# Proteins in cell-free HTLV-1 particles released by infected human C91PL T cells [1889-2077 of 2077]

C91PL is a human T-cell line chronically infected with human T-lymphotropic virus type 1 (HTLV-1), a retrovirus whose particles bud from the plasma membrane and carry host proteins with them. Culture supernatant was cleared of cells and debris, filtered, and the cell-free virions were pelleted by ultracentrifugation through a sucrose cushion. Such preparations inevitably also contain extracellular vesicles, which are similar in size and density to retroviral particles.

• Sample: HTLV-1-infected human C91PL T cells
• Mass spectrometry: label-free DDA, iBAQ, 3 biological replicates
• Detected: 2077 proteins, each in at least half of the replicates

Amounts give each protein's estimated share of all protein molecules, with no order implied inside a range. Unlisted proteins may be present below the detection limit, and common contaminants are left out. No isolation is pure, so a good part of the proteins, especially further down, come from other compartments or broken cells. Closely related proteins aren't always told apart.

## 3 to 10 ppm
symbol,description,usual location
ACE,Angiotensin-converting enzyme,cell membrane and cytoplasm
ANKFY1,Rabankyrin-5,cytoplasm and endosome membrane
ANTXR1,Anthrax toxin receptor 1,cell membrane and cell projection
AP3D1,AP-3 complex subunit delta-1,cytoplasm and Golgi
ARFGEF2,Brefeldin A-inhibited guanine nucleotide-exchange protein 2,cytoplasm and membrane
ARHGAP4,Rho GTPase-activating protein 4,cytoplasm
ARHGAP45,Rho GTPase-activating protein 45,cytoplasm and cell projection
ATP11B,Phospholipid-transporting ATPase IF,recycling endosome membrane and early endosome
ATP2C1,Calcium-transporting ATPase type 2C member 1,Golgi
ATP6V0A2,V-type proton ATPase 116 kDa subunit a 2,cell membrane and endosome membrane
ATP6V1H,V-type proton ATPase subunit H,cytoplasmic vesicle and clathrin-coated vesicle membrane
ATXN10,Ataxin-10,cytoplasm and perinuclear region
BCAP31,B-cell receptor-associated protein 31,endoplasmic reticulum
BPNT1,"3'(2'),5'-bisphosphate nucleotidase 1",
CASK,Peripheral plasma membrane protein CASK,nucleus and cytoplasm
CLCN3,H(+)/Cl(-) exchange transporter 3,early endosome membrane and late endosome membrane
CNOT1,CCR4-NOT transcription complex subunit 1,cytoplasm and p-body
COL15A1,Collagen alpha-1(XV) chain,secreted and extracellular space
COPG2,Coatomer subunit gamma-2,cytoplasm and cytosol
COPS4,COP9 signalosome complex subunit 4,cytoplasm and nucleus
CRYZ,Quinone oxidoreductase,cytoplasm
CUL1,Cullin-1,
CUL2,Cullin-2,nucleus
CUL4B,Cullin-4B,cytoplasm and nucleus
CYTH1,Cytohesin-1,cell membrane and cytoplasm
DDX21,Nucleolar RNA helicase 2,nucleus and nucleolus
DDX50,ATP-dependent RNA helicase DDX50,nucleus and nucleolus
DHX29,ATP-dependent RNA helicase DHX29,cytoplasm
DHX36,ATP-dependent DNA/RNA helicase DHX36,nucleus and cytoplasm
DIP2A,Disco-interacting protein 2 homolog A,cell membrane and mitochondrion
DLG1,Disks large homolog 1,cell membrane and basolateral cell membrane
DNAJA3,"DnaJ homolog subfamily A member 3, mitochondrial",mitochondrion and cytoplasm
DOCK11,Dedicator of cytokinesis protein 11,
DSP,Desmoplakin,cell junction and desmosome
DUT,"Deoxyuridine 5'-triphosphate nucleotidohydrolase, mitochondrial",nucleus and mitochondrion
ECPAS,Proteasome adapter and scaffold protein ECM29,endoplasmic reticulum and endosome
EDC4,Enhancer of mRNA-decapping protein 4,cytoplasm and p-body
ELP2,Elongator complex protein 2,cytoplasm and nucleus
ELP3,Elongator complex protein 3,cytoplasm and nucleus
EPB41L2,Band 4.1-like protein 2,cytoplasm and cytoskeleton
EPPK1,Epiplakin,cytoplasm and cytoskeleton
EPS15,Epidermal growth factor receptor substrate 15,cytoplasm and cell membrane
EVL,Ena/VASP-like protein,cytoplasm and cytoskeleton
EXOC4,Exocyst complex component 4,midbody and midbody ring
FAM91A1,Protein FAM91A1,Golgi and cytoplasmic vesicle
FHOD1,FH1/FH2 domain-containing protein 1,cytoplasm and cytoskeleton
FLAD1,FAD synthase,mitochondrion and cytoplasm
FRYL,Protein furry homolog-like,
GCLC,Glutamate--cysteine ligase catalytic subunit,
GEMIN4,Gem-associated protein 4,cytoplasm and nucleus
GLS,"Glutaminase kidney isoform, mitochondrial",mitochondrion and cytoplasm
GSN,Gelsolin,cytoplasm and cytoskeleton
HEG1,Protein HEG homolog 1,cell membrane and cell junction
HK2,Hexokinase-2,mitochondrion and cytoplasm
IL18R1,Interleukin-18 receptor 1,membrane
IPO9,Importin-9,cytoplasm and nucleus
ISYNA1,Inositol-3-phosphate synthase 1,cytoplasm
LRRC8A,Volume-regulated anion channel subunit LRRC8A,cell membrane and lysosome
MBLAC2,Acyl-coenzyme A thioesterase MBLAC2,endoplasmic reticulum and cell membrane
MOGS,Mannosyl-oligosaccharide glucosidase,endoplasmic reticulum
MON2,Protein MON2 homolog,early endosome membrane
MRE11,Double-strand break repair protein MRE11,nucleus and chromosome
MTM1,Myotubularin,cytoplasm and cell membrane
MTMR12,Myotubularin-related protein 12,cytoplasm and sarcoplasmic reticulum
MTREX,Exosome RNA helicase MTR4,nucleus and nucleoplasm
MTX2,Metaxin-2,mitochondrion
NASP,Nuclear autoantigenic sperm protein,cytoplasm and nucleus
NBEAL2,Neurobeachin-like protein 2,endoplasmic reticulum
NIBAN2,Protein Niban 2,cytoplasm and cytosol
NUP205,Nuclear pore complex protein Nup205,nucleus and nuclear pore complex
OGA,Protein O-GlcNAcase,nucleus and cytoplasm
PAPSS1,Bifunctional 3'-phosphoadenosine 5'-phosphosulfate synthase 1,
PDCD2L,Programmed cell death protein 2-like,
PDS5B,Sister chromatid cohesion protein PDS5 homolog B,nucleus
PLBD2,Putative phospholipase B-like 2,lysosome
PLCB3,"1-phosphatidylinositol 4,5-bisphosphate phosphodiesterase beta-3",cytoplasm and membrane
PPP4R3A,Serine/threonine-protein phosphatase 4 regulatory subunit 3A,cytoplasm and cytoskeleton
PRKD2,Serine/threonine-protein kinase D2,cytoplasm and cell membrane
PRPF31,U4/U6 small nuclear ribonucleoprotein Prp31,nucleus and cajal body
PTK2B,Protein-tyrosine kinase 2-beta,cytoplasm and perinuclear region
PTPRF,Receptor-type tyrosine-protein phosphatase F,membrane
PTPRS,Receptor-type tyrosine-protein phosphatase S,cell membrane and cell projection
RASAL3,RAS protein activator like-3,cytoplasm and cell cortex
RBM25,RNA-binding protein 25,nucleus and cytoplasm
RBM39,RNA-binding protein 39,nucleus
RFC2,Replication factor C subunit 2,nucleus
RNF20,E3 ubiquitin-protein ligase BRE1A,nucleus
RNF213,E3 ubiquitin-protein ligase RNF213,cytoplasm and cytosol
ROBO1,Roundabout homolog 1,cell membrane and cell projection
RPTOR,Regulatory-associated protein of mTOR,lysosome and cytoplasm
SH3KBP1,SH3 domain-containing kinase-binding protein 1,cytoplasm and cytoskeleton
SKIC8,Superkiller complex protein 8,nucleus and cytoplasm
SLC12A2,Solute carrier family 12 member 2,basolateral cell membrane
SLC12A6,Solute carrier family 12 member 6,cell membrane and basolateral cell membrane
SLC16A7,Monocarboxylate transporter 2,cell membrane and basolateral cell membrane
SLC23A2,Solute carrier family 23 member 2,cell membrane
SLC39A10,Zinc transporter ZIP10,cell membrane and apical cell membrane
SMARCA5,SWI/SNF-related matrix-associated actin-dependent regulator of chromatin subfamily A member 5,nucleus and chromosome
SMARCD2,SWI/SNF-related matrix-associated actin-dependent regulator of chromatin subfamily D member 2,nucleus
SNX33,Sorting nexin-33,cytoplasm and cytosol
SORT1,Sortilin,Golgi and endosome membrane
SPAG1,Sperm-associated antigen 1,cytoplasm and dynein axonemal particle
SPTAN1,"Spectrin alpha chain, non-erythrocytic 1",cytoplasm and cytoskeleton
STK38,Serine/threonine-protein kinase 38,nucleus and cytoplasm
SYMPK,Symplekin,cytoplasm and cytoskeleton
TAOK1,Serine/threonine-protein kinase TAO1,cytoplasm
TAP2,Antigen peptide transporter 2,endoplasmic reticulum
TBK1,Serine/threonine-protein kinase TBK1,cytoplasm
THOC6,THO complex subunit 6,nucleus
TJP2,Tight junction protein 2,cell junction and adherens junction
TLN2,Talin-2,cytoplasm and cell junction
TMEM237,Transmembrane protein 237,membrane and cell projection
UBA5,Ubiquitin-like modifier-activating enzyme 5,cytoplasm and nucleus
UBE2O,(E3-independent) E2 ubiquitin-conjugating enzyme,cytoplasm and nucleus
UNC119B,Protein unc-119 homolog B,cell projection and cilium
USP15,Ubiquitin carboxyl-terminal hydrolase 15,cytoplasm and nucleus
USP9X,Ubiquitin carboxyl-terminal hydrolase 9X,cytoplasm and cytosol
VPS18,Vacuolar protein sorting-associated protein 18 homolog,late endosome membrane and lysosome
VPS33A,Vacuolar protein sorting-associated protein 33A,cytoplasmic vesicle and late endosome membrane
VWA8,von Willebrand factor A domain-containing protein 8,mitochondrion and peroxisome
WASHC5,WASH complex subunit 5,cytoplasm and cytosol

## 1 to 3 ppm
gene,description,organism,usual location
ADAMTS15,A disintegrin and metalloproteinase with thrombospondin motifs 15,Homo sapiens,secreted and extracellular space
AGL,Glycogen debranching enzyme,Homo sapiens,cytoplasm
ARCN1,Coatomer subunit delta,Homo sapiens,cytoplasm and Golgi
ARMC8,Armadillo repeat-containing protein 8,Homo sapiens,nucleus and cytoplasm
ASCC3,Activating signal cointegrator 1 complex subunit 3,Homo sapiens,nucleus and cytoplasm
CDC42BPB,Serine/threonine-protein kinase MRCK beta,Homo sapiens,cytoplasm and cell membrane
CHD4,Chromodomain-helicase-DNA-binding protein 4,Homo sapiens,nucleus and cytoplasm
CHERP,Calcium homeostasis endoplasmic reticulum protein,Homo sapiens,cytoplasm and perinuclear region
CHMP7,Charged multivesicular body protein 7,Homo sapiens,cytoplasm and nucleus
CTNNB1,Catenin beta-1,Homo sapiens,cytoplasm and nucleus
CUL5,Cullin-5,Homo sapiens,nucleus
DDX46,Probable ATP-dependent RNA helicase DDX46,Homo sapiens,nucleus and cajal body
FAM83H,Protein FAM83H,Homo sapiens,cytoplasm and cytoskeleton
FAT4,Protocadherin Fat 4,Homo sapiens,membrane
gag-pol,Gag-Pol polyprotein,Human immunodeficiency virus type 1 group M subtype B,host cell membrane and host endosome
GAK,Cyclin-G-associated kinase,Homo sapiens,cytoplasm and perinuclear region
GEMIN5,Gem-associated protein 5,Homo sapiens,nucleus and nucleoplasm
HNRNPUL2,Heterogeneous nuclear ribonucleoprotein U-like protein 2,Homo sapiens,nucleus
IKBKB,Inhibitor of nuclear factor kappa-B kinase subunit beta,Homo sapiens,cytoplasm and nucleus
INPP5D,"Phosphatidylinositol 3,4,5-trisphosphate 5-phosphatase 1",Homo sapiens,cytoplasm and cell membrane
IREB2,Iron-responsive element-binding protein 2,Homo sapiens,cytoplasm
ITSN2,Intersectin-2,Homo sapiens,cytoplasm
JAK1,Tyrosine-protein kinase JAK1,Homo sapiens,endomembrane system
KIF15,Kinesin-like protein KIF15,Homo sapiens,cytoplasm and cytoskeleton
LARS2,"Leucine--tRNA ligase, mitochondrial",Homo sapiens,mitochondrion
LRBA,Lipopolysaccharide-responsive and beige-like anchor protein,Homo sapiens,cell membrane and endoplasmic reticulum
LRRC8D,Volume-regulated anion channel subunit LRRC8D,Homo sapiens,cell membrane and endoplasmic reticulum
MACF1,Microtubule actin crosslinking factor 1,Homo sapiens,
MAP1A,Microtubule-associated protein 1A,Homo sapiens,cytoplasm and cytoskeleton
MAP2K3,Dual specificity mitogen-activated protein kinase kinase 3,Homo sapiens,
MDN1,Midasin,Homo sapiens,nucleus and nucleolus
MPDZ,Multiple PDZ domain protein,Homo sapiens,cell membrane and apical cell membrane
MYO9B,Unconventional myosin-IXb,Homo sapiens,cytoplasm and cell cortex
NFATC2,"Nuclear factor of activated T-cells, cytoplasmic 2",Homo sapiens,cytoplasm and nucleus
NUMA1,Nuclear mitotic apparatus protein 1,Homo sapiens,nucleus and nucleoplasm
NUP160,Nuclear pore complex protein Nup160,Homo sapiens,nucleus and nuclear pore complex
OPLAH,5-oxoprolinase,Homo sapiens,cytoplasm and cytosol
PAK2,Serine/threonine-protein kinase PAK 2,Homo sapiens,cytoplasm and nucleus
PIEZO1,Piezo-type mechanosensitive ion channel component 1,Homo sapiens,endoplasmic reticulum and cell membrane
PIK3CD,"Phosphatidylinositol 4,5-bisphosphate 3-kinase catalytic subunit delta isoform",Homo sapiens,cytoplasm
PKHD1L1,Fibrocystin-L,Homo sapiens,membrane and cell projection
PPP6R1,Serine/threonine-protein phosphatase 6 regulatory subunit 1,Homo sapiens,cytoplasm
RAB3GAP2,Rab3 GTPase-activating protein non-catalytic subunit,Homo sapiens,cytoplasm and endoplasmic reticulum
RABGAP1,Rab GTPase-activating protein 1,Homo sapiens,cytoplasm and cytosol
RALGAPB,Ral GTPase-activating protein subunit beta,Homo sapiens,
REL,Proto-oncogene c-Rel,Homo sapiens,nucleus
RELA,Transcription factor p65,Homo sapiens,nucleus and cytoplasm
RIPK1,Receptor-interacting serine/threonine-protein kinase 1,Homo sapiens,cytoplasm and cell membrane
RSPRY1,RING finger and SPRY domain-containing protein 1,Homo sapiens,secreted
SBF1,Myotubularin-related protein 5,Homo sapiens,cytoplasm and perinuclear region
SLC35B2,Adenosine 3'-phospho 5'-phosphosulfate transporter 1,Homo sapiens,Golgi
SPTBN1,"Spectrin beta chain, non-erythrocytic 1",Homo sapiens,cytoplasm and cytoskeleton
SRRT,Serrate RNA effector molecule homolog,Homo sapiens,nucleus and nucleoplasm
TASOR,Protein TASOR,Homo sapiens,nucleus and chromosome
TENM2,Teneurin-2,Homo sapiens,cell membrane and presynaptic cell membrane
TNK2,Activated CDC42 kinase 1,Homo sapiens,cell membrane and nucleus
TRAPPC8,Trafficking protein particle complex subunit 8,Homo sapiens,Golgi
UBASH3B,Ubiquitin-associated and SH3 domain-containing protein B,Homo sapiens,cytoplasm and nucleus
VAC14,Protein VAC14 homolog,Homo sapiens,endosome membrane and microsome membrane
VPS45,Vacuolar protein sorting-associated protein 45,Homo sapiens,Golgi and endosome membrane
VPS50,Syndetin,Homo sapiens,recycling endosome and membrane
ZZEF1,Zinc finger ZZ-type and EF-hand domain-containing protein 1,Homo sapiens,

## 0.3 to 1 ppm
gene,protein name,usual location
CLUH,Clustered mitochondria protein homolog,cytoplasm and cytoplasmic granule
GBF1,Golgi-specific brefeldin A-resistance guanine nucleotide exchange factor 1,Golgi and endoplasmic reticulum
TPR,Nucleoprotein TPR,nucleus and nuclear pore complex
TTN,Titin,cytoplasm and nucleus
VPS13A,Intermembrane lipid transfer protein VPS13A,mitochondrion and endoplasmic reticulum

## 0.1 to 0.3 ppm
gene name,description,usual location
UBR5,E3 ubiquitin-protein ligase UBR5,nucleus and cytoplasm